# hdgf Heparin binding growth factor in Xenopus tropicalis

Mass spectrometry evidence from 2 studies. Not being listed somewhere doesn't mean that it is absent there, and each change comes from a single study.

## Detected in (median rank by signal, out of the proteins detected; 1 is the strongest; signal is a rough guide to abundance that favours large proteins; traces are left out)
* toe tip with claw — rank 120 of 2100 (1 study)
* embryo — rank 390 of 1900 (1 study)
* toe tip — rank 740 of 2300 (1 study)
* back skin — rank 1100 of 2100 (1 study)

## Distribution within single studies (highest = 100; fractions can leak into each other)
* toe tip with claw 100, toe tip 9, back skin 3

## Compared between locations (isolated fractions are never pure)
* Xenopus tropicalis; clawless outer toe tips vs back skin: 2.5× higher (n=3)
* Xenopus tropicalis; clawed inner toe tips vs back skin: 29× higher (n=3)